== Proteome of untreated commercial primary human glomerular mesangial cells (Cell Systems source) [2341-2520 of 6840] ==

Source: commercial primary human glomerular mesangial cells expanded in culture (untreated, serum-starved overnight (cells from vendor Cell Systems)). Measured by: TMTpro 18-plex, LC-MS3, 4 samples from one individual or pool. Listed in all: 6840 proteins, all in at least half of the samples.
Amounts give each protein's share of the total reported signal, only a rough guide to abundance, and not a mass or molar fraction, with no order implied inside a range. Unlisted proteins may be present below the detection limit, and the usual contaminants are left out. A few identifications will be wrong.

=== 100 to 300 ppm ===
Adhesion G protein-coupled receptor A2 (ADGRA2); RNA helicase aquarius (AQR); Rho guanine nucleotide exchange factor 10 (ARHGEF10); Armadillo repeat-containing protein 1 (ARMC1); Set1/Ash2 histone methyltransferase complex subunit ASH2 (ASH2L); Large proline-rich protein BAG6 (BAG6); BCAS3 microtubule associated cell migration factor (BCAS3); Charged multivesicular body protein 1b (CHMP1B); Disabled homolog 2-interacting protein (DAB2IP); Discoidin domain-containing receptor 2 (DDR2); Filamin A-interacting protein 1-like (FILIP1L); Dihydroxyacetone phosphate acyltransferase (GNPAT); General transcription factor 3C polypeptide 4 (GTF3C4); Histidine--tRNA ligase, mitochondrial (HARS2); Hepatoma-derived growth factor-related protein 2 (HDGFL2); Isochorismatase domain-containing protein 1 (ISOC1); Kinesin-like protein KIF3B (KIF3B); KIF-binding protein (KIFBP); LRP chaperone MESD (MESD); Neutral cholesterol ester hydrolase 1 (NCEH1); Cancer-related nucleoside-triphosphatase (NTPCR); Nuclear pore complex protein Nup88 (NUP88); Oxysterol-binding protein-related protein 3 (OSBPL3); Proline-, glutamic acid- and leucine-rich protein 1 (PELP1); Piezo-type mechanosensitive ion channel component 1 (PIEZO1).
Purine nucleoside phosphorylase (PNP); Protein PRRC2B (PRRC2B); Phosphoserine phosphatase (PSPH); Ras-related protein Rab-2A (RAB2A); Retinoblastoma-associated protein (RB1); Remodeling and spacing factor 1 (RSF1); Sphingomyelin phosphodiesterase 4 (SMPD4); STAM-binding protein (STAMBP); Ribosome biogenesis protein WDR12 (WDR12).

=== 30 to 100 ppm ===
Iron-sulfur clusters transporter ABCB7, mitochondrial (ABCB7); BRISC complex subunit Abraxas 2 (ABRAXAS2); Short/branched chain specific acyl-CoA dehydrogenase, mitochondrial (ACADSB); Peroxisomal acyl-coenzyme A oxidase 1 (ACOX1); Adenylosuccinate synthetase isozyme 2 (ADSS2); Amphoterin-induced protein 1 (AMIGO1); Ankyrin repeat and LEM domain-containing protein 2 (ANKLE2); AP-4 complex subunit epsilon-1 (AP4E1); AT-rich interactive domain-containing protein 2 (ARID2); V-type proton ATPase 116 kDa subunit a 1 (ATP6V0A1); BolA-like protein 2 (BOLA2); Golgi-resident adenosine 3',5'-bisphosphate 3'-phosphatase (BPNT2); Splicing factor C9orf78 (C9orf78); Calcium/calmodulin-dependent protein kinase type II subunit gamma (CAMK2G); Calmodulin-regulated spectrin-associated protein 2 (CAMSAP2); Caspase-1 (CASP1); Caveolae-associated protein 2 (CAVIN2); Cystathionine beta-synthase (CBS); Coiled-coil domain-containing protein 22 (CCDC22); Coiled-coil domain-containing protein 80 (CCDC80); Membrane cofactor protein (CD46); Chitinase domain-containing protein 1 (CHID1).
Chromatin target of PRMT1 protein (CHTOP); CLIP-associating protein 2 (CLASP2); Collagen alpha-2(IV) chain (COL4A2); COMM domain-containing protein 4 (COMMD4); COMM domain-containing protein 5 (COMMD5); Crk-like protein (CRKL); C-terminal-binding protein 1 (CTBP1); Death-associated protein kinase 3 (DAPK3); Aspartate--tRNA ligase, mitochondrial (DARS2); ATP-dependent RNA helicase DDX18 (DDX18); Nucleolar RNA helicase 2 (DDX21); ATP-dependent RNA helicase DDX3X (DDX3X); Pre-mRNA-splicing factor ATP-dependent RNA helicase DHX16 (DHX16); Endoribonuclease Dicer (DICER1); Disks large-associated protein 4 (DLGAP4); Dual specificity protein phosphatase 12 (DUSP12); Probable rRNA-processing protein EBP2 (EBNA1BP2); Ephrin-B1 (EFNB1); Eukaryotic translation initiation factor 1A, Y-chromosomal (EIF1AY); Translation initiation factor eIF2B subunit delta (EIF2B4); Elongator complex protein 2 (ELP2); Mitochondrial enolase superfamily member 1 (ENOSF1).
Ephrin type-B receptor 2 (EPHB2); DNA excision repair protein ERCC-6-like (ERCC6L); Tyrosine-protein kinase Fer (FER); Frizzled-2 (FZD2); Galactokinase (GALK1); N-acetylgalactosaminyltransferase 7 (GALNT7); Transcriptional repressor p66-beta (GATAD2B); Glutamate--cysteine ligase catalytic subunit (GCLC); ATPase GET3 (GET3); Growth hormone-inducible transmembrane protein (GHITM); Golgi-associated plant pathogenesis-related protein 1 (GLIPR2); Ganglioside GM2 activator (GM2A); GDP-mannose 4,6 dehydratase (GMDS); Glia maturation factor beta (GMFB); Guanine nucleotide-binding protein subunit alpha-12 (GNA12); Protein GOLM2 (GOLM2); Gephyrin (GPHN); Transcription initiation factor IIB (GTF2B); General transcription factor IIF subunit 1 (GTF2F1); General transcription factor 3C polypeptide 3 (GTF3C3); Histone deacetylase 1 (HDAC1); Hydroxymethylglutaryl-CoA synthase, cytoplasmic (HMGCS1).
Protein HTATIP2 (HTATIP2); Interferon-induced 35 kDa protein (IFI35); Importin-11 (IPO11); Insulin receptor substrate 1 (IRS1); Ubiquitin-like protein ISG15 (ISG15); KN motif and ankyrin repeat domain-containing protein 1 (KANK1); Kinesin-like protein KIF3A (KIF3A); La-related protein 6 (LARP6); Lysosomal acid lipase/cholesteryl ester hydrolase (LIPA); Phosphatidate phosphatase LPIN1 (LPIN1); Leucine-rich repeat-containing protein 15 (LRRC15); Mitogen-activated protein kinase kinase kinase kinase 4 (MAP4K4); Mitogen-activated protein kinase 3 (MAPK3); [F-actin]-monooxygenase MICAL3 (MICAL3); Methionine-R-sulfoxide reductase B2, mitochondrial (MSRB2); Mevalonate kinase (MVK); ATP-dependent (S)-NAD(P)H-hydrate dehydratase (NAXD); Nuclear receptor coactivator 7 (NCOA7); Nicastrin (NCSTN); Protein NDRG1 (NDRG1); Cytochrome c oxidase subunit NDUFA4 (NDUFA4); NADH dehydrogenase [ubiquinone] 1 alpha subcomplex subunit 7 (NDUFA7).
Nuclear factor of activated T-cells 5 (NFAT5); MKI67 FHA domain-interacting nucleolar phosphoprotein (NIFK); Nucleolar protein 6 (NOL6); Nucleolar protein 58 (NOP58); Probable aminopeptidase NPEPL1 (NPEPL1); GTPase NRas (NRAS); NudC domain-containing protein 2 (NUDCD2); NudC domain-containing protein 3 (NUDCD3); OCIA domain-containing protein 2 (OCIAD2); PDZ and LIM domain protein 2 (PDLIM2); Pyridoxal kinase (PDXK); Protein pelota homolog (PELO); Glycerol-3-phosphate phosphatase (PGP); Membrane-associated progesterone receptor component 1 (PGRMC1); Pleckstrin homology domain-containing family F member 2 (PLEKHF2); Protein PML (PML); Peptidyl-prolyl cis-trans isomerase H (PPIH); Serine/threonine-protein phosphatase 2A 55 kDa regulatory subunit B alpha isoform (PPP2R2A); Serine/threonine-protein phosphatase 2A 56 kDa regulatory subunit delta isoform (PPP2R5D); Prolyl endopeptidase-like (PREPL); U4/U6 small nuclear ribonucleoprotein Prp31 (PRPF31); U4/U6 small nuclear ribonucleoprotein Prp4 (PRPF4).
Ribose-phosphate pyrophosphokinase 2 (PRPS2); Phosphoribosyl pyrophosphate synthase-associated protein 2 (PRPSAP2); Queuosine 5'-phosphate N-glycosylase/hydrolase (QNG1); Transcriptional regulator QRICH1 (QRICH1); Ras-related protein Rab-12 (RAB12); Ras-related protein Rab-28 (RAB28); Ras-related protein Rab-32 (RAB32); Ran-binding protein 6 (RANBP6); Histone-binding protein RBBP7 (RBBP7); Regulator of chromosome condensation (RCC1); RAB11-binding protein RELCH (RELCH); MHC class II regulatory factor RFX1 (RFX1); Antiviral innate immune response receptor RIG-I (RIGI); Ribonuclease T2 (RNASET2); RNA polymerase-associated protein RTF1 homolog (RTF1); Shiftless antiviral inhibitor of ribosomal frameshifting protein (SHFL); Tricarboxylate transport protein, mitochondrial (SLC25A1); Mitochondrial outer membrane protein SLC25A46 (SLC25A46); Structural maintenance of chromosomes protein 6 (SMC6); Serine palmitoyltransferase 2 (SPTLC2); SLIT-ROBO Rho GTPase-activating protein 1 (SRGAP1); Serine/threonine-protein kinase 4 (STK4).
TGF-beta-activated kinase 1 and MAP3K7-binding protein 1 (TAB1); Testis-expressed protein 10 (TEX10); Translation machinery-associated protein 16 (TMA16); Transmembrane emp24 domain-containing protein 7 (TMED7); Tripeptidyl-peptidase 1 (TPP1); E3 ubiquitin-protein ligase TRIM56 (TRIM56); E3 ubiquitin-protein ligase TRIP12 (TRIP12); UBX domain-containing protein 1 (UBXN1); Ubiquitin recognition factor in ER-associated degradation protein 1 (UFD1); U3 small nucleolar RNA-associated protein 14 homolog A (UTP14A); Protein VAC14 homolog (VAC14); Vesicle-associated membrane protein-associated protein B/C (VAPB); WD repeat-containing protein 7 (WDR7); WD repeat domain phosphoinositide-interacting protein 2 (WIPI2).